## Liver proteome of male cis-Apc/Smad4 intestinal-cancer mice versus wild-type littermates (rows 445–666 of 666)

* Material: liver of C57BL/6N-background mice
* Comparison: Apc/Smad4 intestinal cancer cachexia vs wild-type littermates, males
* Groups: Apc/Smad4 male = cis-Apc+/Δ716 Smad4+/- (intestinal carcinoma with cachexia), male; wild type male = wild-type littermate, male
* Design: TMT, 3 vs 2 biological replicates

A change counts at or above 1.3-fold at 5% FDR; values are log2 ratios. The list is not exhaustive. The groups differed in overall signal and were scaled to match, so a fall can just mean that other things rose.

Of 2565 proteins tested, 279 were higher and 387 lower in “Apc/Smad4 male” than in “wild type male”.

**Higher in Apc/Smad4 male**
* Srsf2 [Q62093]; +0.4
* Tm9sf4 [Q8BH24]; +0.4
* Kng1 [O08677]; +0.4
* G6pdx [Q00612]; +0.4
* Cars1 [Q9ER72]; +0.4
* Ctsl [P06797]; +0.4
* S100a8 [P27005]; +0.4
* Tor1aip1 [Q921T2]; +0.4
* H3c2 [P84228]; +0.4
* Rps28 [P62858]; +0.4
* Trappc3 [O55013]; +0.4
* Znfx1 [Q8R151]; +0.4
* Myl6 [Q60605]; +0.4
* Msn [P26041]; +0.4
* Txndc5 [Q91W90]; +0.4
* Myh14 [Q6URW6]; +0.4
* Rps26 [P62855]; +0.4
* Cyp3a25 [O09158]; +0.4
* Atxn2 [O70305]; +0.4
* Rpl34 [Q9D1R9]; +0.4
* Mvd [Q99JF5]; +0.4
* Prpf6 [Q91YR7]; +0.4
* Puf60 [Q3UEB3]; +0.4
* Ddx19a [Q61655]; +0.4
* Egfr [Q01279]; +0.4
* Arl6ip5 [Q8R5J9]; +0.4
* Rpl37 [Q9D823]; +0.4
* Macf1 [Q9QXZ0]; +0.4
* Pla2g12b [Q99P27]; +0.4
* Arhgdia [Q99PT1]; +0.4
* Ssr1 [Q9CY50]; +0.4
* Tpm1 [P58771]; +0.4
* Pfkl [P12382]; +0.4
* Gfpt1 [P47856]; +0.4
* Gstm5 [P48774]; +0.4
* Prkcsh [O08795]; +0.4
* Anxa5 [P48036]; +0.4
* Asah1 [Q9WV54]; +0.4
* Cfl1 [P18760]; +0.4
* Fn1 [P11276]; +0.4
* Ascc3 [E9PZJ8]; +0.4
* Prmt1 [Q9JIF0]; +0.4
* Impa1 [O55023]; +0.4
* Dbnl [Q62418]; +0.4
* Tram1 [Q91V04]; +0.4
* Eif1ax [Q8BMJ3]; +0.4
* H1-0 [P10922]; +0.4
* Pdia5 [Q921X9]; +0.4
* Ppp1r12a [Q9DBR7]; +0.4
* Ssr4 [Q62186]; +0.4
* Wdr1 [O88342]; +0.4
* Dcakd [Q8BHC4]; +0.4
* Srsf3 [P84104]; +0.4
* Golph3 [Q9CRA5]; +0.4
* Hnrnpdl [Q9Z130]; +0.4
* Abracl [Q4KML4]; +0.4
* Mlec [Q6ZQI3]; +0.4

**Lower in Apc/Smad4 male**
* Bbox1 [Q924Y0]; -0.5
* Ubxn4 [Q8VCH8]; -0.5
* Ttc36 [Q8VBW8]; -0.5
* Mthfd1 [Q922D8]; -0.5
* Gphn [Q8BUV3]; -0.5
* Slc25a20 [Q9Z2Z6]; -0.5
* Asgr1 [P34927]; -0.5
* Fads2 [Q9Z0R9]; -0.5
* Gstk1 [Q9DCM2]; -0.5
* Pcbd2 [Q9CZL5]; -0.5
* Hibch [Q8QZS1]; -0.5
* Casp8 [O89110]; -0.5
* Prkar2a [P12367]; -0.5
* Ndufa4 [Q62425]; -0.5
* Atp5mg [Q9CPQ8]; -0.5
* Hsd17b4 [P51660]; -0.5
* Mccc2 [Q3ULD5]; -0.5
* Gpd1 [P13707]; -0.5
* Fth1 [P09528]; -0.5
* Acad9 [Q8JZN5]; -0.5
* Psmb6 [Q60692]; -0.5
* Hsp90aa1 [P07901]; -0.5
* Atp5pf [P97450]; -0.5
* Ces2a [Q8QZR3]; -0.5
* Lgals1 [P16045]; -0.5
* Atp5mj [P56379]; -0.5
* Hagh [Q99KB8]; -0.5
* Uqcr10 [Q8R1I1]; -0.5
* Cpt2 [P52825]; -0.5
* Atp5po [Q9DB20]; -0.5
* Atp5pd [Q9DCX2]; -0.5
* Akr1c18 [Q8K023]; -0.5
* Aldh9a1 [Q9JLJ2]; -0.5
* Psmd8 [Q9CX56]; -0.5
* Ftl1 [P29391]; -0.5
* Q91V76, Ester hydrolase C11orf54 homolog; -0.5
* Adss2 [P46664]; -0.5
* Fmo1 [P50285]; -0.5
* Prodh [Q9WU79]; -0.5
* Slc25a15 [Q9WVD5]; -0.5
* Gstm4 [Q8R5I6]; -0.5
* Abcc2 [Q8VI47]; -0.5
* Atp5pb [Q9CQQ7]; -0.5
* Coq3 [Q8BMS4]; -0.5
* Aldh4a1 [Q8CHT0]; -0.5
* Atp5f1b [P56480]; -0.5
* Crocc [Q8CJ40]; -0.5
* Adhfe1 [Q8R0N6]; -0.5
* Pex11a [Q9Z211]; -0.5
* Stau1 [Q9Z108]; -0.5
* Cyp2a12 [P56593]; -0.5
* Mt-Cyb [P00158]; -0.5
* Sfxn5 [Q925N0]; -0.5
* Ndufb10 [Q9DCS9]; -0.5
* Bphl [Q8R164]; -0.5
* Immt [Q8CAQ8]; -0.5
* Sdhc [Q9CZB0]; -0.5
* Hspb8 [Q9JK92]; -0.5
* Pygl [Q9ET01]; -0.5
* Myo1d [Q5SYD0]; -0.5
* Etfdh [Q921G7]; -0.5
* Gpt [Q8QZR5]; -0.5
* Hykk [Q5U5V2]; -0.5
* Pbld2 [Q9CXN7]; -0.5
* Hmgcs2 [P54869]; -0.5
* Sdhb [Q9CQA3]; -0.5
* Blvrb [Q923D2]; -0.5
* Acot2 [Q9QYR9]; -0.5
* Shmt1 [P50431]; -0.5
* Cyp2d10 [P24456]; -0.5
* Parl [Q5XJY4]; -0.5
* Gstt1 [Q64471]; -0.5
* Gstt3 [Q99L20]; -0.5
* Abcb7 [Q61102]; -0.5
* Ces2e [Q8BK48]; -0.5
* Atp5f1a [Q03265]; -0.5
* Acot12 [Q9DBK0]; -0.5
* Cox15 [Q8BJ03]; -0.5
* Aldh1a7 [O35945]; -0.5
* Vcp [Q01853]; -0.5
* Slc25a42 [Q8R0Y8]; -0.4
* Fkbp4 [P30416]; -0.4
* Pcca [Q91ZA3]; -0.4
* Gch1 [Q05915]; -0.4
* Ndufa13 [Q9ERS2]; -0.4
* Atp5mf [P56135]; -0.4
* Uqcrc1 [Q9CZ13]; -0.4
* Odr4 [Q4PJX1]; -0.4
* Ece1 [Q4PZA2]; -0.4
* Mccc1 [Q99MR8]; -0.4
* Gucy1b1 [O54865]; -0.4
* Ndufb8 [Q9D6J5]; -0.4
* Ppip5k2 [Q6ZQB6]; -0.4
* Cers2 [Q924Z4]; -0.4
* Acot7 [Q91V12]; -0.4
* Uba5 [Q8VE47]; -0.4
* Pir [Q9D711]; -0.4
* Pgrmc1 [O55022]; -0.4
* Gstm6 [O35660]; -0.4
* Tmem205 [Q91XE8]; -0.4
* Atp5f1c [Q91VR2]; -0.4
* Ahcy [P50247]; -0.4
* Fh [P97807]; -0.4
* A1cf [Q5YD48]; -0.4
* Eml2 [Q7TNG5]; -0.4
* Glo1 [Q9CPU0]; -0.4
* Dynll2 [Q9D0M5]; -0.4
* Myg1 [Q9JK81]; -0.4
* Uqcrq [Q9CQ69]; -0.4
* Dlst [Q9D2G2]; -0.4
* Hsp90ab1 [P11499]; -0.4
* Uqcrb [Q9D855]; -0.4
* Akr1a1 [Q9JII6]; -0.4
* Acad11 [Q80XL6]; -0.4
* Trap1 [Q9CQN1]; -0.4
* Cyp2c40 [P56657]; -0.4
* Ide [Q9JHR7]; -0.4
* Gnmt [Q9QXF8]; -0.4
* Dcxr [Q91X52]; -0.4
* Dglucy [Q8BH86]; -0.4
* Akr1e2 [Q9DCT1]; -0.4
* Etfb [Q9DCW4]; -0.4
* Ppm1a [P49443]; -0.4
* Itpa [Q9D892]; -0.4
* Tpr [F6ZDS4]; -0.4
* Acad10 [Q8K370]; -0.4
* Ndufa12 [Q7TMF3]; -0.4
* Cox6c [Q9CPQ1]; -0.4
* Ppid [Q9CR16]; -0.4
* Tnpo2 [Q99LG2]; -0.4
* Ola1 [Q9CZ30]; -0.4
* Nadk2 [Q8C5H8]; -0.4
* Agxt2 [Q3UEG6]; -0.4
* Acbd5 [Q5XG73]; -0.4
* Uqcrh [P99028]; -0.4
* Auh [Q9JLZ3]; -0.4
* Sdha [Q8K2B3]; -0.4
* Hspd1 [P63038]; -0.4
* Sucla2 [Q9Z2I9]; -0.4
* Lipa [Q9Z0M5]; -0.4
* Hspa9 [P38647]; -0.4
* Cycs [P62897]; -0.4
* Aldh2 [P47738]; -0.4
* Psma2 [P49722]; -0.4
* Cps1 [Q8C196]; -0.4
* Deptor [Q570Y9]; -0.4
* Nomo1 [Q6GQT9]; -0.4
* Mtarc2 [Q922Q1]; -0.4
* Psmc5 [P62196]; -0.4
* Aldh1l1 [Q8R0Y6]; -0.4
* Macrod1 [Q922B1]; -0.4
* Hsd17b10 [O08756]; -0.4
* Uqcrc2 [Q9DB77]; -0.4
* Prodh2 [Q8VCZ9]; -0.4
* Mtfp1 [Q9CRB8]; -0.4
* Col14a1 [Q80X19]; -0.4
* Uqcrfs1 [Q9CR68]; -0.4
* Ahcyl1 [Q80SW1]; -0.4
* Entpd5 [Q9WUZ9]; -0.4
* Agmat [A2AS89]; -0.4
* Ces1c [P23953]; -0.4
* Tmt1b [Q9DD20]; -0.4
* Tpk1 [Q9R0M5]; -0.4
* Oxsr1 [Q6P9R2]; -0.4
* Psma4 [Q9R1P0]; -0.4